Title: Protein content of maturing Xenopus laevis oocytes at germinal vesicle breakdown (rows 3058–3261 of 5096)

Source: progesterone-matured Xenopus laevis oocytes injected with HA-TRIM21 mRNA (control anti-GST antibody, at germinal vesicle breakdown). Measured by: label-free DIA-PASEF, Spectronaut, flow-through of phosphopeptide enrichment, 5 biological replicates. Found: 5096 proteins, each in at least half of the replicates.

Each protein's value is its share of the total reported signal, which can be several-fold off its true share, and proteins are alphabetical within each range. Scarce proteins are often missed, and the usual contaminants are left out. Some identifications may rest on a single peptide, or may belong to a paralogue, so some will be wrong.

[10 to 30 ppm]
aar2.L (Protein AAR2 homolog)
acox3.L (Acyl-coenzyme A oxidase)
adar-a (Double-stranded RNA-specific adenosine deaminase isoform X1)
adrm1-b (Proteasomal ubiquitin receptor ADRM1-B)
ahctf1 (Protein ELYS)
arhgef16.L (Rho guanine nucleotide exchange factor 16)
ascc3.L (Activating signal cointegrator 1 complex subunit 3)
atl3.L (Atlastin-3 isoform X2)
atp5pd.S (ATP synthase subunit d, mitochondrial)
atxn2.S (Ataxin-2 isoform X2)
atxn2l.L (Ataxin-2-like protein isoform X2)
b3glct.L (Beta 3-glucosyltransferase L homeolog isoform X1)
banf2 (Barrier-to-autointegration factor-like protein)
bcas2.L (Pre-mRNA-splicing factor SPF27)
c17orf49.L (Uncharacterized protein LOC496304 isoform X2)
c9.L (Complement component C9)
canx.S (Calnexin)
cc2d1a.L (Coiled-coil and C2 domain-containing protein 1A isoform X1)
ccdc134.S (Coiled-coil domain-containing protein 134)
ccdc6.L (Coiled-coil domain-containing protein 6)
cdc16.L (Cell division cycle protein 16 homolog)
celf1-a (CUGBP Elav-like family member 1-A)
chek1 (Serine/threonine-protein kinase Chk1)
cmc1.L (COX assembly mitochondrial protein)
cnot1.L (CCR4-NOT transcription complex subunit 1 isoform X1)
cnot10-a (CCR4-NOT transcription complex subunit 10-A)
cnot2.L (CCR4-NOT transcription complex subunit 2)
cnot9 (CCR4-NOT transcription complex subunit 9)
cnpy3 (Protein canopy homolog 3)
coa6.L (Cytochrome c oxidase assembly factor 6 homolog)
coil (Coilin)
cp.L (Ceruloplasmin isoform X1)
cpeb1-a (Cytoplasmic polyadenylation element-binding protein 1-A)
crnkl1.S (Crooked neck-like protein 1)
cs.S (Citrate synthase)
cyfip1.L (Cytoplasmic FMR1-interacting protein)
dars1.S (Aspartate--tRNA ligase, cytoplasmic)
dbn1.L (Drebrin isoform X2)
ddx6.S (RNA helicase)
denr (Density-regulated protein)
dgcr8.L (Microprocessor complex subunit DGCR8)
dhrs13.L (Dehydrogenase/reductase (SDR family) member 13 L homeolog isoform X1)
dlst.L (Dihydrolipoyllysine-residue succinyltransferase component of 2-oxoglutarate dehydrogenase complex, mitochondrial)
dnaja3.S (DnaJ homolog subfamily A member 3, mitochondrial isoform X1)
dnajc17.S (DnaJ heat shock protein family (Hsp40) member C17 S homeolog isoform X1)
dph1 (2-(3-amino-3-carboxypropyl)histidine synthase subunit 1)
dph5.S (diphthine methyl ester synthase)
dtd1.L (D-aminoacyl-tRNA deacylase)
edc4 (Enhancer of mRNA-decapping protein 4)
eif3e-b (Eukaryotic translation initiation factor 3 subunit E-B)
eml4.L (Echinoderm microtubule-associated protein-like 4 isoform X5)
epn1.L (Epsin-1 isoform X11)
erlin2-b (Erlin-2-B)
exosc1.L (Exosome component 1 L homeolog isoform X1)
fastkd1 (FAST kinase domain-containing protein 1, mitochondrial)
fdps.S (Farnesyl pyrophosphate synthase)
gadd45gip1.S (Large ribosomal subunit protein mL64)
gbf1.L (Golgi-specific brefeldin A-resistance guanine nucleotide exchange factor 1 isoform X8)
gemin7.S (Gem-associated protein 7)
get3.L (ATPase GET3)
gkap1-a (G kinase-anchoring protein 1-A)
glul (Glutamine synthetase)
gpd1l (Glycerol-3-phosphate dehydrogenase 1-like protein)
gpn2 (GPN-loop GTPase 2)
hdhd2.L (Haloacid dehalogenase-like hydrolase domain-containing protein 2)
hmgb1.S (HMG box domain-containing protein)
hspa14-a (Heat shock 70 kDa protein 14-A)
ift56.L (Intraflagellar transport protein 56)
impa2.S (Inositol-1-monophosphatase)
ints11.L (Integrator complex subunit 11)
kctd14.S (Potassium channel tetramerization domain containing 14 S homeolog isoform X1)
kif15-b (Kinesin-like protein KIF15-B)
kif4 (Chromosome-associated kinesin KIF4)
krt18-a (Keratin, type I cytoskeletal 18-A)
kti12 (Protein KTI12 homolog)
larp4b.S (La-related protein 4B isoform X2)
lcmt1.S (Leucine carboxyl methyltransferase 1)
lipt2.S (Putative lipoyltransferase 2, mitochondrial)
LOC108695289 (Protein-L-isoaspartate O-methyltransferase domain-containing protein 1)
LOC108696943 (V-type proton ATPase subunit F)
LOC108697903 (FXYD domain-containing ion transport regulator)
LOC108698093 (Uncharacterized protein LOC108698093 isoform X1)
LOC108699750 (Dehydrogenase/reductase SDR family member 7 isoform X1)
LOC108701415 (Leucine-rich repeat flightless-interacting protein 2-like isoform X21)
LOC108703195 (Uncharacterized protein C7orf26)
LOC108706964 (Tight junction protein ZO-2 isoform X1)
LOC108708798 (Hydroperoxide isomerase ALOXE3 isoform X1)
LOC108711489 (Uncharacterized protein At2g34460, chloroplastic)
LOC108716137 (Laminin subunit alpha-2-like)
LOC108717827 (ATPase inhibitor, mitochondrial)
LOC108717874 (Proline-rich protein 18)
LOC108719883 (Acyl-CoA-binding protein homolog)
LOC121398353 (Uncharacterized protein LOC121398353)
LOC495071 (LOC495071 protein)
LOC496375 (LOC496375 protein)
lrrfip2 (Leucine-rich repeat flightless-interacting protein 2)
mat2b (Methionine adenosyltransferase 2 subunit beta)
me2.L (Malic enzyme)
mogat1 (2-acylglycerol O-acyltransferase 1)
mogs.L (Mannosyl-oligosaccharide glucosidase)
mrpl48.S (Mitochondrial ribosomal protein L48 S homeolog isoform X1)
mrpl51 (Large ribosomal subunit protein mL51)
mrps7.S (Small ribosomal subunit protein uS7m)
naf1.L (H/ACA ribonucleoprotein complex non-core subunit NAF1)
ncapd3.L (Condensin-2 complex subunit D3-L)
ndufs2.S (NADH dehydrogenase [ubiquinone] iron-sulfur protein 2, mitochondrial)
ndufs4.L (NADH dehydrogenase [ubiquinone] iron-sulfur protein 4, mitochondrial)
ndufs8.L (NADH dehydrogenase [ubiquinone] iron-sulfur protein 8, mitochondrial)
nelfa.S (Negative elongation factor A)
nln.L (Neurolysin, mitochondrial)
nup153.S (Nuclear pore complex protein Nup153-like)
nxn (Nucleoredoxin)
oxr1.S (Oxidation resistance protein 1)
p4ha2.L (procollagen-proline 4-dioxygenase)
pank4.L (4'-phosphopantetheine phosphatase)
papolg.L (polynucleotide adenylyltransferase)
pcid2.L (PCI domain-containing protein 2)
pcyox1.L (Prenylcysteine oxidase 1)
pdcl.S (Phosducin-like protein)
pi4k2b (Phosphatidylinositol 4-kinase type 2-beta)
picalm.L (Phosphatidylinositol-binding clathrin assembly protein isoform X2)
picalml.L (Phosphatidylinositol-binding clathrin assembly protein isoform X3)
pin1.L (Peptidyl-prolyl cis-trans isomerase)
pnkp.S (Polynucleotide kinase 3'-phosphatase isoform X1)
ppm1b.L (protein-serine/threonine phosphatase)
ppp1r2.S (Protein phosphatase inhibitor 2)
ppp2r2a.L (Serine/threonine-protein phosphatase 2A 55 kDa regulatory subunit B)
prorp.L (ribonuclease P)
prpf6.S (Pre-mRNA-processing factor 6)
pwp2.S (Uncharacterized protein LOC734637 isoform X1)
rbm17.L (Splicing factor 45)
ric8a.L (Synembryn)
rnf31.S (RBR-type E3 ubiquitin transferase)
rpn2.S (Dolichyl-diphosphooligosaccharide--protein glycosyltransferase subunit 2)
rprd1b.L (Regulation of nuclear pre-mRNA domain containing 1B L homeolog isoform X1)
rps15 (Small ribosomal subunit protein uS19)
scamp5.1.L (Secretory carrier-associated membrane protein)
scfd2.L (Sec1 family domain-containing protein 2 isoform X1)
sdf2l1.L (MIR domain-containing protein)
sec13.L (Protein SEC13 homolog)
seh1l-a/seh1l-b (Nucleoporin SEH1-A)
sephs1 (Selenide, water dikinase 1)
sirt4.L (NAD-dependent protein deacylase)
smarcb1 (SWI/SNF-related matrix-associated actin-dependent regulator of chromatin subfamily B member 1)
snrpd3 (Small nuclear ribonucleoprotein Sm D3)
srsf5a.S (Serine/arginine-rich splicing factor 4 isoform X1)
sumo1-a/sumo1-b (Small ubiquitin-related modifier 1-A)
tardbp.S (TAR DNA-binding protein 43)
tbc1d13.L (TBC1 domain family member 13 isoform X4)
thnsl2 (Threonine synthase-like 2)
thoc3.L (THO complex subunit 3)
tia1.S (Nucleolysin TIA-1 isoform X2)
tmod3.L (Tropomodulin 3 L homeolog isoform X2)
trappc1.L (Trafficking protein particle complex subunit)
trub1.L (tRNA pseudouridine(55) synthase)
tsfm (Elongation factor Ts, mitochondrial)
tsr3.L (18S rRNA aminocarboxypropyltransferase)
u2surp.L (U2 snRNP-associated SURP motif-containing protein isoform X3)
ubap2.S (Ubiquitin-associated protein 2 isoform X6)
ubap2l.L (Ubiquitin-associated protein 2-like isoform X3)
ube2g1.S (E2 ubiquitin-conjugating enzyme)
ube2g2.L (E2 ubiquitin-conjugating enzyme)
uhrf1 (E3 ubiquitin-protein ligase UHRF1)
uri1.L (URI1 prefoldin-like chaperone L homeolog isoform X1)
usp19.L (ubiquitinyl hydrolase 1)
usp8.S (Ubiquitin carboxyl-terminal hydrolase 8 isoform X2)
WBP2NL (WBP2NL)
wls-b/wls-a (Protein wntless homolog B)
XELAEV_18004055mg (Uncharacterized protein)
XELAEV_18005330mg (ceramidase)
XELAEV_18007056mg (HAUS augmin-like complex subunit 4)
XELAEV_18007473mg (Cobalamin adenosyltransferase-like domain-containing protein)
XELAEV_18007954mg (Phosphorylated adapter RNA export protein)
XELAEV_18010116mg (Annexin)
XELAEV_18010464mg (Dynein light chain)
XELAEV_18010536mg (RING-type E3 ubiquitin transferase)
XELAEV_18012766mg (Coiled-coil-helix-coiled-coil-helix domain-containing protein 2)
XELAEV_18012935mg (Phosducin-like protein 3)
XELAEV_18017755mg (Nicotinamide phosphoribosyltransferase)
XELAEV_18021809mg (3-ketoacyl-CoA reductase)
XELAEV_18021810mg (Fe2OG dioxygenase domain-containing protein)
XELAEV_18024900mg (IST1 homolog)
XELAEV_18027481mg (HSac2 domain-containing protein)
XELAEV_18028268mg (peptidyl-tRNA hydrolase)
XELAEV_18028809mg (tRNA (adenine(58)-N(1))-methyltransferase non-catalytic subunit TRM6)
XELAEV_18031190mg (UPF0415 protein C7orf25 homolog)
XELAEV_18031835mg (Gamma-soluble NSF attachment protein)
XELAEV_18032062mg (folate gamma-glutamyl hydrolase)
XELAEV_18036146mg (Branched-chain-amino-acid aminotransferase)
XELAEV_18036239mg (Metallo-beta-lactamase domain-containing protein)
XELAEV_18038577mg (N-acylglucosamine 2-epimerase)
XELAEV_18038628mg (START domain-containing protein)
XELAEV_18039644mg (Glucosamine 6-phosphate N-acetyltransferase)
XELAEV_18040042mg (BUB1 N-terminal domain-containing protein)
XELAEV_18040405mg (RRM domain-containing protein)
XELAEV_18041544mg (28S ribosomal protein S2, mitochondrial)
XELAEV_18042816mg (Sodium/potassium-transporting ATPase subunit alpha)
XELAEV_18044670mg (Uncharacterized protein)
XELAEV_18045340mg (Cytochrome b-c1 complex subunit 2, mitochondrial)
XELAEV_18045995mg (Vacuolar-sorting protein SNF8)
XELAEV_18046767mg (Luc7-like protein 3)
XELAEV_18047095mg (Signal transducing adapter molecule 2)
zc3h7b.L (Zinc finger CCCH-type containing 7B L homeolog isoform X1)
zyx (Zyxin)